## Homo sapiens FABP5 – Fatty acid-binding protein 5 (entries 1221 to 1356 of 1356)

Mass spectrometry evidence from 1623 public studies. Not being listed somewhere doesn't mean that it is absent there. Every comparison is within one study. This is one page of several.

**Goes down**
- human HFFF-TERT fibroblasts; MG132 (from 2 h after infection) vs no MG132, in vaccinia virus infection at 12 h: 1.6× (n=3)
- secreted proteins in serum-free conditioned medium of human HS-5 bone marrow stromal cells; LYN knockout vs wild type: 22× (n=3)
- human hTERT RPE-1 retinal pigment epithelial cells; ionizing radiation-induced senescence vs proliferating cells: 1.8× (n=4)
- human Huh7 hepatoma cells; MERS-CoV infection (24 h) vs mock: 1.3× (n=3)
- human Huh7 cells; 10 µM DUBTAC A1 (48 h) vs DMSO: 1.6× (n=3)
- NP-40-soluble fraction of human IMR90 lung fibroblasts; replicative senescent vs proliferative: 1.5× (n=4)
- induced hepatocytes differentiated from human iPSCs in culture vs human induced pluripotent stem cells; induced hepatocytes vs iPSCs, both control: 2.9× (n=5)
- H9 human embryonic stem cells differentiating into induced neurons by NGN2 induction; day 2 vs day 0 of neuronal differentiation: 1.3× (n=2)
- H9 human embryonic stem cells differentiating into induced neurons by NGN2 induction; day 4 vs day 0 of neuronal differentiation: 1.7× (n=2)
- H9 human embryonic stem cells differentiating into induced neurons by NGN2 induction; day 6 vs day 0 of neuronal differentiation: 2× (n=2)
- H9 human embryonic stem cells differentiating into induced neurons by NGN2 induction; day 8 vs day 0 of neuronal differentiation: 2.1× (n=2); this study has 2 more such comparisons
- human iPSC-derived cardiomyocytes; day 60 vs day 5 of maturation, wild type: 3.5× (n=3)
- human iPSC-derived cardiomyocytes; day 60 vs day 5 of maturation, cTnC D65A mutant: 15× (n=3)
- human induced pluripotent stem cells differentiated into keratinocytes in culture; day 17 of differentiation vs day 0: 1.7× (n=5)
- human KOLF2.1J iPSCs differentiated into neurons in culture; day 7 of neuronal differentiation vs undifferentiated iPSCs: 2.3× (n=5)
- human NGN3-inducible iPSC-derived neurons (NGN3m line) differentiated in culture; day 5 vs day 0 of doxycycline-induced NGN3 differentiation: 3.4× (n=3)
- human NGN3-inducible iPSC-derived neurons (NGN3m line) differentiated in culture; day 5 vs day 3 of doxycycline-induced NGN3 differentiation: 3.5× (n=3)
- human iPSC-derived (KOLF2.1J) neurons differentiated for 21 days; HSV-1 (MOI 1, 5 days) vs mock infection: 1.7× (n=3)
- human Ff-I01 iPSCs differentiated into hepatocyte-like cells in 2D culture; day 7 of differentiation vs day 0 iPSCs: 1.7× (n=3)
- human Ff-I01 iPSCs differentiated into hepatocyte-like cells in 2D culture; day 9 of differentiation vs day 0 iPSCs: 2.9× (n=3)
- human Ff-I01 iPSCs differentiated into hepatocyte-like cells in 2D culture; day 11 of differentiation vs day 0 iPSCs: 3.7× (n=3)
- human Ff-I01 iPSCs differentiated into hepatocyte-like cells in 2D culture; day 13 of differentiation vs day 0 iPSCs: 5.2× (n=3)
- human jejunal enteroids derived from adult stem cells; apical-out suspension culture vs Matrigel culture, both in differentiation medium for 6 days: 1.8× (n=4)
- human K562 cells with SNORD127 gene inactivated; PMA vs untreated, in SNORD127-inactivated cells: 1.7× (n=3)
- human imatinib-resistant ImR K562 cells transduced with shRNA; LIN28A shRNA knockdown vs scrambled shRNA: 1.4× (n=3)
- immortalized human KM155C25 skeletal muscle satellite cells; differentiation day 3 (72 h) vs proliferating myoblasts (day -1): 1.8× (n=3)
- immortalized human KM155C25 skeletal muscle satellite cells; differentiation day 4 (96 h) vs proliferating myoblasts (day -1): 2.2× (n=3)
- human LNCaP prostate cancer cells vs human RWPE-1 benign prostate epithelial cells; LNCaP prostate cancer cells vs benign RWPE-1 cells, both in MEM: quantified only in RWPE-1 MEM (n=3)
- human LUHMES cells differentiated towards neurons in culture; day 15 of differentiation vs day 0, wild type: 1.9× (n=3)
- lung tissue biopsies from adult patients; idiopathic pulmonary fibrosis vs control: 2.1× (n=11)
- surgically resected lung tissue from lung adenocarcinoma patients; lung adenocarcinoma vs matched adjacent normal lung: 6× (n=22)
- lung tissue of non-small cell lung cancer patients; lung tumor vs normal tumor-adjacent tissue: 2.1× (n=25)
- airway cells laser-microdissected from human lung tissue sections; fibrotic honeycomb airways vs non-fibrotic control airways: 3.3× (n=6)
- formalin-fixed paraffin-embedded non-small cell lung cancer tissue; lung adenocarcinoma vs squamous cell carcinoma: 2.4× (n=14)
- human MCF10A cells; TGF-β1 (10 days) vs untreated: 2× (n=2)
- human MCF-7 breast cancer cells FACS-sorted from 3D spheroids; co-culture with neural progenitor cells vs spheroids alone: 1.7× (n=4)
- human MCF7 breast cancer cells; long-term estrogen-deprived (LTED) vs parental, both serum-starved and unstimulated: 2× (n=3)
- human MCF7 breast cancer cells; long-term estrogen-deprived (LTED) cells in their own estrogen-free medium vs parental cells in normal medium: 2.5× (n=3)
- human MCF7 breast cancer cells; tamoxifen-resistant (TAMR) cells with 4-hydroxytamoxifen vs parental cells in normal medium: 2.1× (n=3)
- human MCF7 breast cancer cells; long-term estrogen deprivation vs parental regular medium: 2.6× (n=3)
- single human MDA cells; fixed for 24 h (1) vs fresh: 1.5× (n=19)
- human MDA-MB-231 breast cancer cells; palbociclib (7 days) vs DMSO, in serum-containing medium: 1.4× (n=2)
- human MDA-MB-231 breast cancer cells vs human MCF-10A breast epithelial cells; MDA-MB-231 triple-negative breast cancer cells vs non-tumorigenic MCF-10A cells: 1.5× (n=9)
- human NB4 promyelocytic leukemia cells differentiated with ATRA for 7 days; SKAP2 knockout vs wild type: 2.5× (n=3)
- 3D neural stem cell spheroids derived from human SBAD2 iPSCs by neural induction vs human SBAD2 induced pluripotent stem cells; day 21 neural stem cells vs day 0 iPSCs: 2.7× (n=5)
- culture supernatant of human N/TERT keratinocytes grown on fibronectin; HPV8-E7 wild type vs empty vector: 1.5× (n=6)
- human PANC-1 pancreatic cancer cells; PRLX-93936 (500 nM, 10 h) vs DMSO: 1.5× (n=3)
- human PANC-1 pancreatic cancer cells; RMC-7977 (168 h) vs DMSO: 1.5× (n=3)
- human PaTu-8902 pancreatic cancer cells; 500 nM brequinar (24 h) vs DMSO: 2.2× (n=3)
- human PaTu-8902 pancreatic cancer cells; 5 uM brequinar (24 h) vs DMSO: 1.8× (n=3)
- human PaTu-8902 pancreatic cancer cells; 500 nM brequinar (7 days) vs DMSO: 1.3× (n=3)
- patient-derived organoids from metastatic prostate cancer (line B110L); olaparib plus abiraterone (24 h) vs untreated: 4.5× (n=2)
- patient-derived organoids from metastatic prostate cancer (line B110L); olaparib plus abiraterone vs olaparib alone (24 h): 4.7× (n=2)
- human ReNcell neural stem cells differentiated into neurons; day 18 vs day 0 of neuronal induction, 3D culture: 1.4× (n=2)
- right ventricular myocardium of human hearts; HFrEF with right ventricular dysfunction vs non-failing donor hearts: 1.5× (n=10)
- human SH-SY5Y neuroblastoma cells; retinoic acid in 10% FBS for 6 days vs undifferentiated: 2.3× (n=3)
- human SH-SY5Y neuroblastoma cells; retinoic acid then retinoic acid plus TPA in 10% FBS for 6 days vs undifferentiated: 1.9× (n=3)
- human SH-SY5Y neuroblastoma cells; retinoic acid in 3% FBS for 6 days vs undifferentiated: 1.8× (n=3)
- human SH-SY5Y neuroblastoma cells; retinoic acid then retinoic acid plus TPA in 3% FBS for 6 days vs undifferentiated: 1.5× (n=3)
- sonicate fluid from arthroplasty components removed at revision surgery from people; periprosthetic joint infection vs non-infectious arthroplasty failure: 2.1× (n=24)
- human pluripotent stem cells differentiating into cerebral organoids; 8 days vs 0 min of differentiation: 1.4× (n=4)
- human SUM159 breast cancer cells; MZ1-resistant vs parental: 1.5× (n=4)
- formalin-fixed paraffin-embedded testis biopsies from men with azoospermia; Sertoli cell only syndrome vs obstructive azoospermia with normal spermatogenesis: 1.7× (n=9)
- extracellular vesicles from human U266 multiple myeloma cells vs extracellular vesicles from human MM.1s multiple myeloma cells; U266 EVs vs MM.1s EVs: 17× (n=3)
- human WaGa Merkel cell carcinoma cells; TA shRNA knockdown vs no knockdown, both with doxycycline for 9 days: 2.4× (n=3)
- human WaGa Merkel cell carcinoma cells; TA shRNA knockdown vs wild type (10 days): 2× (n=3)

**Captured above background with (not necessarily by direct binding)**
- anti-FLAG pull-downs from human 293 cells transfected with FLAG-AK2 vs anti-FLAG pull-downs from human 293 cells transfected with empty vector; FLAG-AK2 pull-down vs empty vector pull-down, both SDA crosslinked in cells: 3.8× (n=3)
- streptavidin pull-downs of biotinylated proteins from CD9-knockout human A549 lung epithelial cells; CD9-TurboID vs cytosolic TurboID, 30 min biotin: quantified only in CD9 uninfected 30 min (n=3)
- streptavidin pull-downs of biotinylated proteins from CD9-knockout human A549 lung epithelial cells; CD9-TurboID vs cytosolic TurboID, 60 min biotin: 21× (n=3)
- streptavidin pull-downs of biotinylated proteins from CD9-knockout human A549 lung epithelial cells; CD9-TurboID vs cytosolic TurboID, 240 min biotin: 18× (n=3)
- streptavidin pull-downs of biotinylated ubiquitin probes from human cell lysate; Ub-ADPr probe pull-down vs Ub75 control probe, without H2O2: quantified only in Ub-ADPr no H2O2 (n=3)
- immunoprecipitates from human HCT116 cells with the wild-type HUWE1 cysteine re-introduced at the endogenous locus; HUWE1 pull-down vs IgG control, HUWE1-WT cells: 2.7× (n=3)
- streptavidin pull-downs of biotinylated proteins from human HEK293T cells; APEX2-HspB2 with equimolar HspB3 vs APEX2-NLS control: 2.4× (n=2)
- XO44 kinase-probe pull-downs from human HEK293T cells; XO44 probe vs no probe: 6.6× (n=2)
- streptavidin pull-downs of APEX2-biotinylated proteins from human HEK293T cells; lysosomal APEX2 (LAMP1) vs cytosolic APEX2 (NES): 22× (n=3)
- anti-FLAG pull-downs from human HEK293T cells; Flag-YTHDC1 pull-down vs empty vector pull-down: quantified only in YTHDC1 WT (n=3)
- anti-FLAG pull-downs from human HEK293T cells; NUDT5 Y74F-3xFlag pull-down vs untagged control pull-down: 3.8× (n=3, technical repeats)
- WEL028 probe streptavidin pull-downs from human HL-60 cells differentiated towards macrophages with PMA (16 nM, 48 h); WEL028 (1 µM, 48 h) probe pull-down vs DMSO vehicle, FES S700C knock-in: quantified only in S700C WEL028 (n=3)
- probe-labelled proteins enriched by NeutrAvidin pull-down from human Jurkat cells; probe XO44 (2 µM, 1 h) vs DMSO: 10× (n=3)
- probe-labelled proteins enriched by NeutrAvidin pull-down from human Jurkat cells; probe 5b (2 µM, 1 h) vs DMSO: 4.9× (n=3)
- probe-labelled proteins enriched by NeutrAvidin pull-down from human Jurkat cells; probe 5d (2 µM, 1 h) vs DMSO: 7× (n=3)
- probe-labelled proteins enriched by NeutrAvidin pull-down from human Jurkat cells; probe 5e (2 µM, 1 h) vs DMSO: 6.2× (n=3)
- probe-labelled proteins enriched by NeutrAvidin pull-down from human Jurkat cells; probe 5f (2 µM, 1 h) vs DMSO: 30× (n=3)
- human L3.6pl pancreatic cancer cells; 3D spheroids (tumor-initiating cell enriched) vs 2D culture: 1.6× (n=2)
- human L3.6sl pancreatic cancer cells; 3D spheroids (tumor-initiating cell enriched) vs 2D culture: 2.9× (n=2)
- primary human M2 macrophages differentiated from monocytes with M-CSF, probe pull-downs; pac-17-HDHA probe with UV vs without UV: 4.3× (n=3)
- XO44 probe pull-downs from human MV4-11 cells; 1 µM XO44 probe vs no probe (DMSO only): 21× (n=2)

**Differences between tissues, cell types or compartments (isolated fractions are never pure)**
- Homo sapiens; embryonal carcinoma cells vs foreskin fibroblasts: 3.1× higher (n=3)
- Homo sapiens A549 cells; late vs early endosomes, infected without amphotericin B: 2.4× higher (n=3)
- Homo sapiens extracellular vesicles; adipocyte-fraction EVs vs stromal vascular fraction EVs: 3.2× lower (n=11)
- extracellular vesicles isolated by density gradient from postmortem brain tissue of individuals with Alzheimer's disease; density fraction 4 (endo-lysosomal-enriched EVs) vs fraction 1 (plasma membrane-enriched EVs): 2× lower (n=8)
- extracellular vesicles isolated by density gradient from postmortem brain tissue of individuals with Alzheimer's disease; density fraction 7 (mitochondria-enriched EVs) vs fraction 4 (endo-lysosomal-enriched EVs): 1.9× lower (n=8)
- extracellular vesicles isolated by density gradient from postmortem brain tissue of individuals with Alzheimer's disease; density fraction 8 vs fraction 1: 3.8× lower (n=5)
- archival FFPE triple-negative breast cancer tissue, laser-microdissected cellular neighborhoods; immune-enriched vs tumor-enriched cellular neighborhood: 3.1× higher (n=4)
- Homo sapiens cardiac progenitor cells extracellular vesicles; P1 subpopulation vs unfractionated bulk sEVs: 1.8× higher (n=4)
- Homo sapiens CD4+ T cells; nucleus vs cytosol, resting cells: 3.1× lower (n=3)
- Homo sapiens CD4+ T cells; membrane/organelle fraction vs cytosol, resting cells: 3× lower (n=3)
- microdissected layers of human developing neocortex; cortical plate vs ventricular zone: 2.1× lower (n=4, technical repeats)
- conditioned medium of human DiFi colorectal cancer cells; supermeres vs extracellular vesicle pellet, 2D culture: 3× higher (n=3)
- conditioned medium of human DiFi colorectal cancer cells grown in a 3D hollow-fiber bioreactor; heavy EVs vs small EVs: 8.9× lower (n=4)
- conditioned medium of human DiFi colorectal cancer cells grown in a 3D hollow-fiber bioreactor; non-vesicular fraction vs small EVs: quantified only in Small EVs (n=4)
- formalin-fixed paraffin-embedded mid-gestation human fetal brain tissue (14-16 gestational weeks); dorsal subventricular zone vs cerebral cortex: 3.1× higher (n=6)
- Homo sapiens; embryonic stem cells vs foreskin fibroblasts: 3.1× higher (n=3)
- Homo sapiens; fibroblasts vs embryonic stem cells: 13× lower (n=3)
- laser-capture microdissected formalin-fixed lung tissue from humans; fibroblastic foci vs IPF alveoli: 2.8× lower (n=12)
- Homo sapiens; fibroblasts vs iPSCs: 2.5× lower (n=3)
- Homo sapiens; foreskin fibroblasts vs H9 embryonic stem cells: 1.9× lower (n=3)
- Homo sapiens; foreskin fibroblasts vs HS980 embryonic stem cells: 2.2× lower (n=3)
- Homo sapiens; immortalized HCMEC/D3 cells vs primary HBMVEC: 3.7× lower (n=3)
- Homo sapiens HEK293F cells; nuclear fraction vs cytoplasmic fraction: 9× lower (n=4)
- Homo sapiens; HT-29 cells vs iPSCs: 1.5× lower (n=3)
- Homo sapiens; Huh-7 Lunet hepatoma cells vs HEK293 cells: 2.4× higher (n=4)
- Homo sapiens iPSC-derived cortical neurons; neurites vs somata, wild-type ZNF804A: 2.1× higher (n=5)
- Homo sapiens; KURAMOCHI vs OVSAHO cells: 2× lower (n=6)
- Homo sapiens; KURAMOCHI vs NIHOVCAR3 cells: 1.8× lower (n=6)
- Homo sapiens; KURAMOCHI vs CAOV3 cells: 1.8× lower (n=6)
- Homo sapiens; liver sinusoidal endothelial cells vs hepatocytes: 9.6× higher (n=3)
- laser-microdissected formalin-fixed paraffin-embedded lung sections from people with idiopathic pulmonary fibrosis; blood vessels vs alveoli: 2.8× lower (n=3)
- Homo sapiens; MCF-7 vs HEK293 cells: 2.2× lower (n=3)
- extracellular vesicles from human MDA-MB-231 breast cancer cells; MoVes vs small EVs: 2.3× higher (n=3)
- serum-free conditioned medium of human MRC5 lung fibroblasts; extracellular vesicle fraction vs soluble factor fraction: 11× higher (n=5)
- human neural stem cells; nucleus vs whole cell input: 2.4× lower (n=4)
- human neural stem cells; nucleus vs cytosol: 3.3× lower (n=4)
- Homo sapiens; hSYN1::dTomato+ neurons vs SOX2::EGFP+ progenitors at day 90: 1.4× lower (n=3)
- Homo sapiens; hSYN1::dTomato+ neurons vs SOX2::EGFP+ progenitors at day 120: 1.3× lower (n=3)
- Homo sapiens prefrontal cortex; large EVs vs small EVs, both from non-demented controls: 5.1× lower (n=3, technical repeats)
- Homo sapiens; red blood cells vs dermal interstitial fluid: 15× lower (n=5)
- Homo sapiens; regulatory T cells vs conventional CD4+ T cells: 2× higher (n=3)
- Homo sapiens; RKO cells vs iPSCs: 1.8× higher (n=3)
- Homo sapiens; SCC-25 cells vs HSC-6 cells: 1.8× higher (n=3)
- Homo sapiens; skull vs vertebra: 1.8× lower (n=15)
- human SW480 colorectal cancer cells; small membrane-bound remnants vs cell lysate: 1.7× lower (n=3)
- Homo sapiens trophectoderm stem cells; extracellular vesicles vs whole cell lysate: 1.5× lower (n=6)
- Homo sapiens white matter; purified myelin vs white matter homogenate: 4.8× lower (n=2)
- laser-microdissected formalin-fixed post-mortem human brain tissue; white matter vs cortex in control brain: 2.9× higher (n=3)

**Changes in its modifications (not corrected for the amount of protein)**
- K34 acetylation (Q01469): human HAP1 cells; MS-275 (3 µM, 24 h) vs untreated: 1.8× higher (n=3)